== Nuclear fraction proteome of mouse C2C12 myoblasts treated with control siRNA (rows 1–276 of 5804) ==

Mouse C2C12 myoblasts were transfected with a control siRNA against luciferase and then separated into nuclear and cytoplasmic fractions. The nuclear fraction was analysed by label-free mass spectrometry.

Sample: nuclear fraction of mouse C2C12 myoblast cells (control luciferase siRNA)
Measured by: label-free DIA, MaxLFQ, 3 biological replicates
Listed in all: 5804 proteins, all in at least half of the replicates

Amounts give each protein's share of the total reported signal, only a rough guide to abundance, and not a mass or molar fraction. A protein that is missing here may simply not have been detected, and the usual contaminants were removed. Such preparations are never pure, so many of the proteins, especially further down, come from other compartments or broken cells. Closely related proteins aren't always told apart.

gene	protein_id	share (%)
Vim	P20152	1.7
Actg1	P63260	1.5
Lmna	P48678	1.4
Hnrnpu	Q8VEK3	1.3
Des	P31001	0.82
Hp1bp3	Q3TEA8	0.77
H1-4	P43274	0.76
Slc25a5	P51881	0.75
H1-2	P15864	0.74
H4c1	P62806	0.69
Hnrnpm	Q9D0E1	0.63
Tuba1c	P68373	0.58
Hnrnpa2b1	O88569	0.56
Actg2	P63268	0.55
Vdac2	Q60930	0.54
Mtco2	P00405	0.49
Hnrnpa1	P49312	0.48
H1-5	P43276	0.48
Ddx5	Q61656	0.46
Rps27a	P62983	0.46
Ddx21	Q9JIK5	0.46
Tubb5	P99024	0.44
Rbbp7	Q60973	0.42
Mybbp1a	Q7TPV4	0.41
Trim28	Q62318	0.41
Hnrnph1	O35737	0.41
Vdac3	Q60931	0.41
Nes	Q6P5H2	0.41
Npm1	Q61937	0.38
Ddx39a	Q8VDW0	0.38
Lima1	Q9ERG0	0.37
Actn1	Q7TPR4	0.36
Hspa8	P63017	0.35
Rcc1	Q8VE37	0.35
Hnrnpa3	Q8BG05	0.35
Snrpd3	P62320	0.35
Elavl1	P70372	0.34
Tpm1	P58771	0.34
Slc25a4	P48962	0.33
H2bc7/H2bc14/H2bc3/…	P10853	0.33
Ran	P62827	0.33
Hnrnpk	P61979	0.32
H3-5/H3c1/H3c2/…	P02301	0.32
Nono	Q99K48	0.32
Cald1	Q8VCQ8	0.31
Lmnb1	P14733	0.31
Cltc	Q68FD5	0.3
Sfpq	Q8VIJ6	0.29
Rpl22	P67984	0.29
Srsf6	Q3TWW8	0.29
Tardbp	Q921F2	0.28
H2az1/H2az2	P0C0S6	0.28
Glipr2	Q9CYL5	0.27
Vdac1	Q60932	0.26
Arpc4	P59999	0.26
Atp5f1a	Q03265	0.25
Prpf19	Q99KP6	0.25
Fscn1	Q61553	0.25
Gnai2	P08752	0.25
Tuba4a	P68368	0.24
Ckap4	Q8BMK4	0.24
Hdac1	O09106	0.24
Hnrnpl	Q8R081	0.24
Rpl27a	P14115	0.23
Atp5f1b	P56480	0.23
Sf3b1	Q99NB9	0.23
Alyref	O08583	0.23
Cyp2u1	Q9CX98	0.23
Hnrnpab	Q99020	0.23
Hnrnpc	Q9Z204	0.22
Fus	P56959	0.22
Tpm3	P21107	0.22
Tpr	F6ZDS4	0.22
Sarnp	Q9D1J3	0.22
Pcbp2	Q61990	0.22
Ddx3x	Q62167	0.22
Phb1	P67778	0.21
Ncl	P09405	0.21
Thrap3	Q569Z6	0.21
Hnrnpa0	Q9CX86	0.21
Nolc1	E9Q5C9	0.2
Rps14	P62264	0.2
Nexn	Q7TPW1	0.19
Rps9	Q6ZWN5	0.19
Ruvbl1	P60122	0.19
Tpm4	Q6IRU2	0.19
Matr3	Q8K310	0.19
Acta1	P68134	0.19
Psmc3	O88685	0.18
Psmd11	Q8BG32	0.18
Nup93	Q8BJ71	0.18
G3bp1	P97855	0.18
Rpl27	P61358	0.18
Plec	Q9QXS1	0.18
Hnrnpd	Q60668	0.18
Psma6	Q9QUM9	0.17
Rps16	P14131	0.17
Psmc1	P62192	0.17
Tubb6	Q922F4	0.17
Phb2	O35129	0.17
Fbl	P35550	0.16
Eftud2	O08810	0.16
Lyn	P25911	0.16
Psmc5	P62196	0.16
Bclaf1	Q8K019	0.16
Psmb4	P99026	0.16
Ddx23	D3Z0M9	0.15
Psmb6	Q60692	0.15
Actr2	P61161	0.15
Rps3a	P97351	0.15
Psmd6	Q99JI4	0.15
Rbm14	Q8C2Q3	0.15
Ppp1cb	P62141	0.15
Ruvbl2	Q9WTM5	0.15
Rpl26	P61255	0.14
Rps13	P62301	0.14
Rps20	P60867	0.14
Las1l	A2BE28	0.14
Sf3b3	Q921M3	0.14
Rps25	P62852	0.14
Lgals1	P16045	0.14
Mta2	Q9R190	0.13
Rps7	P62082	0.13
Prpf8	Q99PV0	0.13
Rps18	P62270	0.13
Actn4	P57780	0.13
Jup	Q02257	0.13
Rpl12	P35979	0.13
Ppp1ca	P62137	0.13
Tpm2	P58774	0.13
Psmd7	P26516	0.13
Psmc4	P54775	0.13
Prpf6	Q91YR7	0.13
Nup98	Q6PFD9	0.13
Psmc6	P62334	0.13
Gnb2	P62880	0.13
Myef2	Q8C854	0.13
Snrnp200	Q6P4T2	0.13
Tubb2b	Q9CWF2	0.12
Nup155	Q99P88	0.12
Cttn	Q60598	0.12
Utp3	Q9JI13	0.12
Kpnb1	P70168	0.12
Psmd13	Q9WVJ2	0.12
Hnrnpf	Q9Z2X1	0.12
Pelp1	Q9DBD5	0.12
Cfl1	P18760	0.12
Psma7	Q9Z2U0	0.12
Kpna2	P52293	0.12
Flna	Q8BTM8	0.12
Syncrip	Q7TMK9	0.12
Pcbp1	P60335	0.12
Prpf3	Q922U1	0.12
Cox4i1	P19783	0.12
Ppia	P17742	0.12
Fxr1	Q61584	0.12
Rpl19	P84099	0.12
Rps15a	P62245	0.12
Ssb	P32067	0.12
Rbm3	O89086	0.12
Rpl4	Q9D8E6	0.12
Psmc2	P46471	0.11
Rbbp4	Q60972	0.11
Psmd3	P14685	0.11
Sart1	Q9Z315	0.11
Rpl31	P62900	0.11
Rpl35	Q6ZWV7	0.11
Srsf7	Q8BL97	0.11
Psmd4	O35226	0.11
Rps4x	P62702	0.11
Smarca4	Q3TKT4	0.11
Srsf1	Q6PDM2	0.11
Rps3	P62908	0.11
Snrpa	Q62189	0.11
Ahnak	E9Q616	0.11
Pabpn1	Q8CCS6	0.11
Ybx1	P62960	0.11
Lmnb2	P21619	0.11
Uqcrc1	Q9CZ13	0.11
Snrpd2	P62317	0.11
Rpl23	P62830	0.11
Psmd14	O35593	0.11
Cdc5l	Q6A068	0.11
Psma1	Q9R1P4	0.11
Smarcc1	P97496	0.1
Rpl23a	P62751	0.1
Rps11	P62281	0.1
Nup205	B9EJ54	0.1
Msn	P26041	0.1
Arpc2	Q9CVB6	0.1
Rpl7	P14148	0.1
Actr3	Q99JY9	0.1
Rpl13	P47963	0.1
Ssr1	Q9CY50	0.1
Rbm39	Q8VH51	0.1
Specc1	Q5SXY1	0.1
Immt	Q8CAQ8	0.1
Usp39	Q3TIX9	0.1
Prpf4	Q9DAW6	0.098
Psma3	O70435	0.098
Ptbp1	P17225	0.098
Csnk2a1	Q60737	0.097
Rac1	P63001	0.096
Psmd12	Q9D8W5	0.096
Rap1b	Q99JI6	0.096
Tmem43	Q9DBS1	0.096
Rrbp1	Q99PL5	0.096
Rpl7a	P12970	0.095
Ap2b1	Q9DBG3	0.095
U2af2	P26369	0.095
Psma4	Q9R1P0	0.095
Baz1b	Q9Z277	0.095
Ppp1r12a	Q9DBR7	0.095
Snrpb2	Q9CQI7	0.094
Rps6	P62754	0.094
Trip12	G5E870	0.094
H2ac4/H2ac25/Hist1h2af/…	C0HKE1	0.094
Hsp90ab1	P11499	0.094
Psmd2	Q8VDM4	0.093
Srrm2	Q8BTI8	0.093
C1qbp	O35658	0.093
Hnrnpdl	Q9Z130	0.093
Psmd1	Q3TXS7	0.093
Rpl8	P62918	0.091
Ppp1r9b	Q6R891	0.091
Psma5	Q9Z2U1	0.09
Ppp1r18	Q8BQ30	0.09
Psmb1	O09061	0.09
Sf3a3	Q9D554	0.089
Tmed9	Q99KF1	0.089
Psmb5	O55234	0.089
Maoa	Q64133	0.089
Chchd3	Q9CRB9	0.089
U2af1	Q9D883	0.088
Prpf31	Q8CCF0	0.088
Tmed10	Q9D1D4	0.087
Rps2	P25444	0.087
Srsf2	Q62093	0.086
Actl6a	Q9Z2N8	0.086
Tubb4b	P68372	0.086
Slc25a3	Q8VEM8	0.086
Smarca5	Q91ZW3	0.085
Rpl11	Q9CXW4	0.085
Flnb	Q80X90	0.085
Mrto4	Q9D0I8	0.084
Ccar2	Q8VDP4	0.083
Psma2	P49722	0.083
Snrnp70	Q62376	0.083
Actbl2	Q8BFZ3	0.083
Cstf3	Q99LI7	0.082
Uqcrc2	Q9DB77	0.082
Rps26	P62855	0.082
Hnrnph2	P70333	0.081
Mtrex	Q9CZU3	0.081
Tex10	Q3URQ0	0.08
Wdr18	Q4VBE8	0.08
Rangap1	P46061	0.08
Ndufa13	Q9ERS2	0.08
Rpl15	Q9CZM2	0.079
Rbm8a	Q9CWZ3	0.079
Psmb2	Q9R1P3	0.079
Hcfc1	Q61191	0.078
Ndufs1	Q91VD9	0.078
Surf6	P70279	0.078
Rpl14	Q9CR57	0.077
Anxa2	P07356	0.077
Numa1	E9Q7G0	0.077
Tecr	Q9CY27	0.077
Nop2	Q922K7	0.077
Srsf3	P84104	0.076
Eif4a3	Q91VC3	0.076
Soat1	Q61263	0.076
Ssr4	Q62186	0.076
Coro1b	Q9WUM3	0.076
Rpl18	P35980	0.076
Snrpa1	P57784	0.076

Lamin A/C, lamin B1, linker and core histones, hnRNPs and nucleolar proteins such as the helicase DDX21 and MYBBP1A are prominent, as expected for nuclei. Vimentin, desmin and nestin, the intermediate filaments of myoblasts, rank high, as do mitochondrial VDACs, ADP/ATP translocases and cytochrome c oxidase subunit 2, so this is a crude nuclear preparation carrying cytoskeleton and mitochondria.